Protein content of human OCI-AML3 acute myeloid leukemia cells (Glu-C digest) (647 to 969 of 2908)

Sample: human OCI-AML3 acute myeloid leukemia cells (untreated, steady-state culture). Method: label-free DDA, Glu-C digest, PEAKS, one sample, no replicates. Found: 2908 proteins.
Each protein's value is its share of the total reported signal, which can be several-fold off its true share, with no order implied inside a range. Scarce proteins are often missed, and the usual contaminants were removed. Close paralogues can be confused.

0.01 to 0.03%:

| gene | protein id | protein name |
| --- | --- | --- |
| ABCE1 | P61221 | ATP-binding cassette sub-family E member 1 |
| ACAA2 | P42765 | 3-ketoacyl-CoA thiolase, mitochondrial |
| ACTN4 | O43707 | Alpha-actinin-4 |
| ACTR2 | P61160 | Actin-related protein 2 |
| ACY1 | Q03154 | Aminoacylase-1 |
| ADK | P55263 | Adenosine kinase |
| ADPRS | Q9NX46 | ADP-ribosylhydrolase ARH3 |
| ADSL | P30566 | Adenylosuccinate lyase |
| AGPS | O00116 | Alkyldihydroxyacetonephosphate synthase, peroxisomal |
| AHCTF1 | Q8WYP5 | Protein ELYS |
| AHCY | P23526 | Adenosylhomocysteinase |
| AIFM1 | O95831 | Apoptosis-inducing factor 1, mitochondrial |
| AK3 | Q9UIJ7 | GTP:AMP phosphotransferase AK3, mitochondrial |
| AK6 | Q9Y3D8 | Adenylate kinase isoenzyme 6 |
| ANXA11 | P50995 | Annexin A11 |
| ANXA6 | P08133 | Annexin A6 |
| AP2A1 | O95782 | AP-2 complex subunit alpha-1 |
| AP3S1 | Q92572 | AP-3 complex subunit sigma-1 |
| ARRB1 | P49407 | Beta-arrestin-1 |
| ASNS | P08243 | Asparagine synthetase [glutamine-hydrolyzing] |
| ATP1B3 | P54709 | Sodium/potassium-transporting ATPase subunit beta-3 |
| ATP2A3 | Q93084 | Sarcoplasmic/endoplasmic reticulum calcium ATPase 3 |
| ATP6V1A | P38606 | V-type proton ATPase catalytic subunit A |
| ATXN10 | Q9UBB4 | Ataxin-10 |
| BCLAF1 | Q9NYF8 | Bcl-2-associated transcription factor 1 |
| BET1 | O15155 | BET1 homolog |
| BID | P55957 | BH3-interacting domain death agonist |
| BST2 | Q10589 | Bone marrow stromal antigen 2 |
| CBR1 | P16152 | Carbonyl reductase [NADPH] 1 |
| CCDC12 | Q8WUD4 | Coiled-coil domain-containing protein 12 |
| CCDC43 | Q96MW1 | Coiled-coil domain-containing protein 43 |
| CD46 | P15529 | Membrane cofactor protein |
| CDK5 | Q00535 | Cyclin-dependent kinase 5 |
| CDKN2C | P42773 | Cyclin-dependent kinase 4 inhibitor C |
| CELF2 | O95319 | CUGBP Elav-like family member 2 |
| CHCHD4 | Q8N4Q1 | Mitochondrial intermembrane space import and assembly protein 40 |
| CHERP | Q8IWX8 | Calcium homeostasis endoplasmic reticulum protein |
| CHMP2A | O43633 | Charged multivesicular body protein 2a |
| CHMP4B | Q9H444 | Charged multivesicular body protein 4b |
| CHRAC1 | Q9NRG0 | Chromatin accessibility complex protein 1 |
| CLIC6 | Q96NY7 | Chloride intracellular channel protein 6 |
| CLINT1 | Q14677 | Clathrin interactor 1 |
| CLPB | Q9H078 | Mitochondrial disaggregase |
| CLTA | P09496 | Clathrin light chain A |
| CNBP | P62633 | CCHC-type zinc finger nucleic acid binding protein |
| CNPY3 | Q9BT09 | Protein canopy homolog 3 |
| COLGALT1 | Q8NBJ5 | Procollagen galactosyltransferase 1 |
| CORO1C | Q9ULV4 | Coronin-1C |
| CORO7 | P57737 | Coronin-7 |
| COX6C | P09669 | Cytochrome c oxidase subunit 6C |
| CPSF6 | Q16630 | Cleavage and polyadenylation specificity factor subunit 6 |
| CRELD2 | Q6UXH1 | Protein disulfide isomerase CRELD2 |
| CS | O75390 | Citrate synthase, mitochondrial |
| CTCF | P49711 | Transcriptional repressor CTCF |
| DBI | P07108 | Acyl-CoA-binding protein |
| DBN1 | Q16643 | Drebrin |
| DDX18 | Q9NVP1 | ATP-dependent RNA helicase DDX18 |
| DDX23 | Q9BUQ8 | Probable ATP-dependent RNA helicase DDX23 |
| DDX39B | Q13838 | Spliceosome RNA helicase DDX39B |
| DECR1 | Q16698 | 2,4-dienoyl-CoA reductase [(3E)-enoyl-CoA-producing], mitochondrial |
| DIS3 | Q9Y2L1 | Exosome complex exonuclease RRP44 |
| DLAT | P10515 | Dihydrolipoyllysine-residue acetyltransferase component of pyruvate dehydrogenase complex, mitochondrial |
| DNAJC13 | O75165 | DnaJ homolog subfamily C member 13 |
| DNAJC7 | Q99615 | DnaJ homolog subfamily C member 7 |
| DOCK8 | Q8NF50 | Dedicator of cytokinesis protein 8 |
| DPYSL4 | O14531 | Dihydropyrimidinase-related protein 4 |
| DR1 | Q01658 | Protein Dr1 |
| DUT | P33316 | Deoxyuridine 5'-triphosphate nucleotidohydrolase, mitochondrial |
| EHD1 | Q9H4M9 | EH domain-containing protein 1 |
| EIF2A | Q9BY44 | Eukaryotic translation initiation factor 2A |
| EIF3D | O15371 | Eukaryotic translation initiation factor 3 subunit D |
| EIF3L | Q9Y262 | Eukaryotic translation initiation factor 3 subunit L |
| EIF3M | Q7L2H7 | Eukaryotic translation initiation factor 3 subunit M |
| EIF4G2 | P78344 | Eukaryotic translation initiation factor 4 gamma 2 |
| ELAC2 | Q9BQ52 | Zinc phosphodiesterase ELAC protein 2 |
| EMC1 | Q8N766 | ER membrane protein complex subunit 1 |
| ERO1A | Q96HE7 | ERO1-like protein alpha |
| ETF1 | P62495 | Eukaryotic peptide chain release factor subunit 1 |
| EXOSC1 | Q9Y3B2 | Exosome complex component CSL4 |
| FAF1 | Q9UNN5 | FAS-associated factor 1 |
| FAF2 | Q96CS3 | FAS-associated factor 2 |
| FCGR2A | P12318 | Low affinity immunoglobulin gamma Fc region receptor II-a |
| FES | P07332 | Tyrosine-protein kinase Fes/Fps |
| FH | P07954 | Fumarate hydratase, mitochondrial |
| FTSJ3 | Q8IY81 | pre-rRNA 2'-O-ribose RNA methyltransferase FTSJ3 |
| FUS | P35637 | RNA-binding protein FUS |
| GADD45GIP1 | Q8TAE8 | Large ribosomal subunit protein mL64 |
| GAPVD1 | Q14C86 | GTPase-activating protein and VPS9 domain-containing protein 1 |
| GCN1 | Q92616 | Stalled ribosome sensor GCN1 |
| GEMIN5 | Q8TEQ6 | Gem-associated protein 5 |
| GFM1 | Q96RP9 | Elongation factor G, mitochondrial |
| GLG1 | Q92896 | Golgi apparatus protein 1 |
| GNG10 | P50151 | Guanine nucleotide-binding protein G(I)/G(S)/G(O) subunit gamma-10 |
| GNL3 | Q9BVP2 | Guanine nucleotide-binding protein-like 3 |
| GNS | P15586 | N-acetylglucosamine-6-sulfatase |
| GOPC | Q9HD26 | Golgi-associated PDZ and coiled-coil motif-containing protein |
| GPX1 | P07203 | Glutathione peroxidase 1 |
| GRSF1 | Q12849 | G-rich sequence factor 1 |
| GRWD1 | Q9BQ67 | Glutamate-rich WD repeat-containing protein 1 |
| GSS | P48637 | Glutathione synthetase |
| H1-10 | Q92522 | Histone H1.10 |
| H1-3 | P16402 | Histone H1.3 |
| HADH | Q16836 | Hydroxyacyl-coenzyme A dehydrogenase, mitochondrial |
| HBS1L | Q9Y450 | HBS1-like protein |
| HEXIM1 | O94992 | Protein HEXIM1 |
| HGH1 | Q9BTY7 | Protein HGH1 homolog |
| HGS | O14964 | Hepatocyte growth factor-regulated tyrosine kinase substrate |
| HIBADH | P31937 | 3-hydroxyisobutyrate dehydrogenase, mitochondrial |
| HINT1 | P49773 | Adenosine 5'-monophosphoramidase HINT1 |
| HINT2 | Q9BX68 | Adenosine 5'-monophosphoramidase HINT2 |
| HK2 | P52789 | Hexokinase-2 |
| HM13 | Q8TCT9 | Signal peptide peptidase |
| HMGN1 | P05114 | Non-histone chromosomal protein HMG-14 |
| HNRNPUL1 | Q9BUJ2 | Heterogeneous nuclear ribonucleoprotein U-like protein 1 |
| HOOK3 | Q86VS8 | Protein Hook homolog 3 |
| HSP90AB4P | Q58FF6 | Putative heat shock protein HSP 90-beta 4 |
| HSPB1 | P04792 | Heat shock protein beta-1 |
| IARS2 | Q9NSE4 | Isoleucine--tRNA ligase, mitochondrial |
| IDH3B | O43837 | Isocitrate dehydrogenase [NAD] subunit beta, mitochondrial |
| IDH3G | P51553 | Isocitrate dehydrogenase [NAD] subunit gamma, mitochondrial |
| IGF2BP3 | O00425 | Insulin-like growth factor 2 mRNA-binding protein 3 |
| IPO7 | O95373 | Importin-7 |
| ITGA4 | P13612 | Integrin alpha-4 |
| KIF2A | O00139 | Kinesin-like protein KIF2A |
| LAMP5 | Q9UJQ1 | Lysosome-associated membrane glycoprotein 5 |
| LARP4B | Q92615 | La-related protein 4B |
| LARS1 | Q9P2J5 | Leucine--tRNA ligase, cytoplasmic |
| LIN7C | Q9NUP9 | Protein lin-7 homolog C |
| LRRC40 | Q9H9A6 | Leucine-rich repeat-containing protein 40 |
| LRRC47 | Q8N1G4 | Leucine-rich repeat-containing protein 47 |
| LTV1 | Q96GA3 | Protein LTV1 homolog |
| LYN | P07948 | Tyrosine-protein kinase Lyn |
| LYPLA1 | O75608 | Acyl-protein thioesterase 1 |
| MACROH2A1 | O75367 | Core histone macro-H2A.1 |
| MAP2K1 | Q02750 | Dual specificity mitogen-activated protein kinase kinase 1 |
| MARCKSL1 | P49006 | MARCKS-related protein |
| MCCC1 | Q96RQ3 | Methylcrotonoyl-CoA carboxylase subunit alpha, mitochondrial |
| MCEMP1 | Q8IX19 | Mast cell-expressed membrane protein 1 |
| MDC1 | Q14676 | Mediator of DNA damage checkpoint protein 1 |
| MEAF6 | Q9HAF1 | Chromatin modification-related protein MEAF6 |
| METTL3 | Q86U44 | N(6)-adenosine-methyltransferase catalytic subunit METTL3 |
| MPHOSPH10 | O00566 | U3 small nucleolar ribonucleoprotein protein MPP10 |
| MTCH2 | Q9Y6C9 | Mitochondrial carrier homolog 2 |
| MTHFD2 | P13995 | Bifunctional methylenetetrahydrofolate dehydrogenase/cyclohydrolase, mitochondrial |
| MYO6 | Q9UM54 | Unconventional myosin-VI |
| MYOF | Q9NZM1 | Myoferlin |
| NAA10 | P41227 | N-alpha-acetyltransferase 10 |
| NADK2 | Q4G0N4 | NAD kinase 2, mitochondrial |
| NANS | Q9NR45 | N-acetylneuraminate-9-phosphate synthase |
| NAPA | P54920 | Alpha-soluble NSF attachment protein |
| NCAPG | Q9BPX3 | Condensin complex subunit 3 |
| NDUFA5 | Q16718 | NADH dehydrogenase [ubiquinone] 1 alpha subcomplex subunit 5 |
| NDUFAF3 | Q9BU61 | NADH dehydrogenase [ubiquinone] 1 alpha subcomplex assembly factor 3 |
| NDUFB10 | O96000 | NADH dehydrogenase [ubiquinone] 1 beta subcomplex subunit 10 |
| NDUFB9 | Q9Y6M9 | NADH dehydrogenase [ubiquinone] 1 beta subcomplex subunit 9 |
| NDUFS8 | O00217 | NADH dehydrogenase [ubiquinone] iron-sulfur protein 8, mitochondrial |
| NDUFV3 | P56181 | NADH dehydrogenase [ubiquinone] flavoprotein 3, mitochondrial |
| NELFB | Q8WX92 | Negative elongation factor B |
| NKRF | O15226 | NF-kappa-B-repressing factor |
| NLN | Q9BYT8 | Neurolysin, mitochondrial |
| NMI | Q13287 | N-myc-interactor |
| NNT | Q13423 | NAD(P) transhydrogenase, mitochondrial |
| NOC2L | Q9Y3T9 | Nucleolar complex protein 2 homolog |
| NOC4L | Q9BVI4 | Nucleolar complex protein 4 homolog |
| NOL6 | Q9H6R4 | Nucleolar protein 6 |
| NOP16 | Q9Y3C1 | Nucleolar protein 16 |
| NOP53 | Q9NZM5 | Ribosome biogenesis protein NOP53 |
| NTPCR | Q9BSD7 | Cancer-related nucleoside-triphosphatase |
| NUBP2 | Q9Y5Y2 | Cytosolic Fe-S cluster assembly factor NUBP2 |
| NUDT5 | Q9UKK9 | ADP-sugar pyrophosphatase |
| NUP54 | Q7Z3B4 | Nucleoporin p54 |
| NUP62 | P37198 | Nuclear pore glycoprotein p62 |
| OCIAD1 | Q9NX40 | OCIA domain-containing protein 1 |
| OGA | O60502 | Protein O-GlcNAcase |
| OGFR | Q9NZT2 | Opioid growth factor receptor |
| OGFRL1 | Q5TC84 | Opioid growth factor receptor-like protein 1 |
| OPA1 | O60313 | Dynamin-like GTPase OPA1, mitochondrial |
| OTUD6B | Q8N6M0 | Deubiquitinase OTUD6B |
| OTULIN | Q96BN8 | Ubiquitin thioesterase otulin |
| PDCD11 | Q14690 | Protein RRP5 homolog |
| PDCD4 | Q53EL6 | Programmed cell death protein 4 |
| PDHX | O00330 | Pyruvate dehydrogenase protein X component, mitochondrial |
| PDS5B | Q9NTI5 | Sister chromatid cohesion protein PDS5 homolog B |
| PEX19 | P40855 | Peroxisomal biogenesis factor 19 |
| PFDN1 | O60925 | Prefoldin subunit 1 |
| PFDN4 | Q9NQP4 | Prefoldin subunit 4 |
| PHPT1 | Q9NRX4 | 14 kDa phosphohistidine phosphatase |
| PIH1D1 | Q9NWS0 | PIH1 domain-containing protein 1 |
| PIK3CG | P48736 | Phosphatidylinositol 4,5-bisphosphate 3-kinase catalytic subunit gamma isoform |
| PITRM1 | Q5JRX3 | Presequence protease, mitochondrial |
| PLAA | Q9Y263 | Phospholipase A-2-activating protein |
| POLR1G | O15446 | DNA-directed RNA polymerase I subunit RPA34 |
| POLR2A | P24928 | DNA-directed RNA polymerase II subunit RPB1 |
| POLR2D | O15514 | DNA-directed RNA polymerase II subunit RPB4 |
| PPA1 | Q15181 | Inorganic pyrophosphatase |
| PPAN | Q9NQ55 | Suppressor of SWI4 1 homolog |
| PPID | Q08752 | Peptidyl-prolyl cis-trans isomerase D |
| PPIF | P30405 | Peptidyl-prolyl cis-trans isomerase F, mitochondrial |
| PPIG | Q13427 | Peptidyl-prolyl cis-trans isomerase G |
| PPIH | O43447 | Peptidyl-prolyl cis-trans isomerase H |
| PPP1R8 | Q12972 | Nuclear inhibitor of protein phosphatase 1 |
| PPP2R5D | Q14738 | Serine/threonine-protein phosphatase 2A 56 kDa regulatory subunit delta isoform |
| PRPF3 | O43395 | U4/U6 small nuclear ribonucleoprotein Prp3 |
| PRRC1 | Q96M27 | Protein PRRC1 |
| PSAT1 | Q9Y617 | Phosphoserine aminotransferase |
| PSMC4 | P43686 | 26S proteasome regulatory subunit 6B |
| PSMD12 | O00232 | 26S proteasome non-ATPase regulatory subunit 12 |
| PSMD14 | O00487 | 26S proteasome non-ATPase regulatory subunit 14 |
| PSMD6 | Q15008 | 26S proteasome non-ATPase regulatory subunit 6 |
| PSMD7 | P51665 | 26S proteasome non-ATPase regulatory subunit 7 |
| PSMD8 | P48556 | 26S proteasome non-ATPase regulatory subunit 8 |
| PSMD9 | O00233 | 26S proteasome non-ATPase regulatory subunit 9 |
| PSPH | P78330 | Phosphoserine phosphatase |
| PUS7 | Q96PZ0 | Pseudouridylate synthase 7 homolog |
| PYCARD | Q9ULZ3 | Apoptosis-associated speck-like protein containing a CARD |
| QARS1 | P47897 | Glutamine--tRNA ligase |
| QKI | Q96PU8 | KH domain-containing RNA-binding protein QKI |
| QRICH1 | Q2TAL8 | Transcriptional regulator QRICH1 |
| RAB10 | P61026 | Ras-related protein Rab-10 |
| RAB11B | Q15907 | Ras-related protein Rab-11B |
| RAB32 | Q13637 | Ras-related protein Rab-32 |
| RAB3GAP1 | Q15042 | Rab3 GTPase-activating protein catalytic subunit |
| RARS1 | P54136 | Arginine--tRNA ligase, cytoplasmic |
| RBM12 | Q9NTZ6 | RNA-binding protein 12 |
| RBM27 | Q9P2N5 | RNA-binding protein 27 |
| RBM39 | Q14498 | RNA-binding protein 39 |
| RCN1 | Q15293 | Reticulocalbin-1 |
| RFC3 | P40938 | Replication factor C subunit 3 |
| RFC4 | P35249 | Replication factor C subunit 4 |
| RHOA | P61586 | Transforming protein RhoA |
| RIF1 | Q5UIP0 | Telomere-associated protein RIF1 |
| RNF20 | Q5VTR2 | E3 ubiquitin-protein ligase BRE1A |
| RNPEP | Q9H4A4 | Aminopeptidase B |
| RPA1 | P27694 | Replication protein A 70 kDa DNA-binding subunit |
| RPA2 | P15927 | Replication protein A 32 kDa subunit |
| RPL27A | P46776 | Large ribosomal subunit protein uL15 |
| RPL6 | Q02878 | Large ribosomal subunit protein eL6 |
| RPRD1B | Q9NQG5 | Regulation of nuclear pre-mRNA domain-containing protein 1B |
| RRBP1 | Q9P2E9 | Ribosome-binding protein 1 |
| RTF1 | Q92541 | RNA polymerase-associated protein RTF1 homolog |
| RTN4 | Q9NQC3 | Reticulon-4 |
| SAMHD1 | Q9Y3Z3 | Deoxynucleoside triphosphate triphosphohydrolase SAMHD1 |
| SARNP | P82979 | SAP domain-containing ribonucleoprotein |
| SART3 | Q15020 | Spliceosome associated factor 3, U4/U6 recycling protein |
| SASH3 | O75995 | SAM and SH3 domain-containing protein 3 |
| SCAMP2 | O15127 | Secretory carrier-associated membrane protein 2 |
| SCARB1 | Q8WTV0 | Scavenger receptor class B member 1 |
| SCCPDH | Q8NBX0 | Saccharopine dehydrogenase-like oxidoreductase |
| SDCBP | O00560 | Syntenin-1 |
| SEC16A | O15027 | Protein transport protein Sec16A |
| SEC61A1 | P61619 | Protein transport protein Sec61 subunit alpha isoform 1 |
| SEPHS1 | P49903 | Selenide, water dikinase 1 |
| SERPINB6 | P35237 | Serpin B6 |
| SETD3 | Q86TU7 | Actin-histidine N-methyltransferase |
| SFXN3 | Q9BWM7 | Sideroflexin-3 |
| SLC16A1 | P53985 | Monocarboxylate transporter 1 |
| SLC2A1 | P11166 | Solute carrier family 2, facilitated glucose transporter member 1 |
| SMARCA4 | P51532 | SWI/SNF-related matrix-associated actin-dependent regulator of chromatin subfamily A member 4 |
| SMCHD1 | A6NHR9 | Structural maintenance of chromosomes flexible hinge domain-containing protein 1 |
| SMNDC1 | O75940 | Survival of motor neuron-related-splicing factor 30 |
| SMS | P52788 | Spermine synthase |
| SNTB1 | Q13884 | Beta-1-syntrophin |
| SNW1 | Q13573 | SNW domain-containing protein 1 |
| SPC25 | Q9HBM1 | Kinetochore protein Spc25 |
| SPCS2 | Q15005 | Signal peptidase complex subunit 2 |
| SPEN | Q96T58 | Msx2-interacting protein |
| SRGAP2 | O75044 | SLIT-ROBO Rho GTPase-activating protein 2 |
| SRI | P30626 | Sorcin |
| SRPRB | Q9Y5M8 | Signal recognition particle receptor subunit beta |
| SRRM1 | Q8IYB3 | Serine/arginine repetitive matrix protein 1 |
| SRSF5 | Q13243 | Serine/arginine-rich splicing factor 5 |
| SRSF6 | Q13247 | Serine/arginine-rich splicing factor 6 |
| SSBP1 | Q04837 | Single-stranded DNA-binding protein, mitochondrial |
| SSNA1 | O43805 | Microtubule nucleation factor SSNA1 |
| ST13 | P50502 | Hsc70-interacting protein |
| STAU1 | O95793 | Double-stranded RNA-binding protein Staufen homolog 1 |
| STK10 | O94804 | Serine/threonine-protein kinase 10 |
| STK39 | Q9UEW8 | STE20/SPS1-related proline-alanine-rich protein kinase |
| STXBP2 | Q15833 | Syntaxin-binding protein 2 |
| SUCLA2 | Q9P2R7 | Succinate--CoA ligase [ADP-forming] subunit beta, mitochondrial |
| SUCLG2 | Q96I99 | Succinate--CoA ligase [GDP-forming] subunit beta, mitochondrial |
| SYK | P43405 | Tyrosine-protein kinase SYK |
| SYMPK | Q92797 | Symplekin |
| TFG | Q92734 | Protein TFG |
| TIMM10 | P62072 | Mitochondrial import inner membrane translocase subunit Tim10 |
| TIMM44 | O43615 | Mitochondrial import inner membrane translocase subunit TIM44 |
| TIMM50 | Q3ZCQ8 | Mitochondrial import inner membrane translocase subunit TIM50 |
| TIMM8A | O60220 | Mitochondrial import inner membrane translocase subunit Tim8 A |
| TIMM9 | Q9Y5J7 | Mitochondrial import inner membrane translocase subunit Tim9 |
| TK1 | P04183 | Thymidine kinase, cytosolic |
| TMA16 | Q96EY4 | Translation machinery-associated protein 16 |
| TMED2 | Q15363 | Transmembrane emp24 domain-containing protein 2 |
| TMEM109 | Q9BVC6 | Voltage-gated monoatomic cation channel TMEM109 |
| TMOD3 | Q9NYL9 | Tropomodulin-3 |
| TMSB4X | P62328 | Thymosin beta-4 |
| TOMM20 | Q15388 | Mitochondrial import receptor subunit TOM20 homolog |
| TPD52L2 | O43399 | Tumor protein D54 |
| TRIP10 | Q15642 | Cdc42-interacting protein 4 |
| TUBB6 | Q9BUF5 | Tubulin beta-6 chain |
| TWF2 | Q6IBS0 | Twinfilin-2 |
| TXNDC17 | Q9BRA2 | Thioredoxin domain-containing protein 17 |
| U2SURP | O15042 | U2 snRNP-associated SURP motif-containing protein |
| UBE2G1 | P62253 | Ubiquitin-conjugating enzyme E2 G1 |
| UBE2V2 | Q15819 | Ubiquitin-conjugating enzyme E2 variant 2 |
| UBQLN1 | Q9UMX0 | Ubiquilin-1 |
| UBTF | P17480 | Nucleolar transcription factor 1 |
| UFM1 | P61960 | Ubiquitin-fold modifier 1 |
| UQCRB | P14927 | Cytochrome b-c1 complex subunit 7 |
| USP14 | P54578 | Ubiquitin carboxyl-terminal hydrolase 14 |
| UTP14A | Q9BVJ6 | U3 small nucleolar RNA-associated protein 14 homolog A |
| VAT1L | Q9HCJ6 | Synaptic vesicle membrane protein VAT-1 homolog-like |
| VBP1 | P61758 | Prefoldin subunit 3 |
| VPS35 | Q96QK1 | Vacuolar protein sorting-associated protein 35 |
| VRK1 | Q99986 | Serine/threonine-protein kinase VRK1 |
| WDR43 | Q15061 | WD repeat-containing protein 43 |
| WDR91 | A4D1P6 | WD repeat-containing protein 91 |
| XPNPEP1 | Q9NQW7 | Xaa-Pro aminopeptidase 1 |
| YWHAZ | P63104 | 14-3-3 protein zeta/delta |
| YY1 | P25490 | Transcriptional repressor protein YY1 |
| ZC3H11A | O75152 | Zinc finger CCCH domain-containing protein 11A |
| ZMAT2 | Q96NC0 | Zinc finger matrin-type protein 2 |
| ZNRD2 | O60232 | Protein ZNRD2 |
| ZW10 | O43264 | Centromere/kinetochore protein zw10 homolog |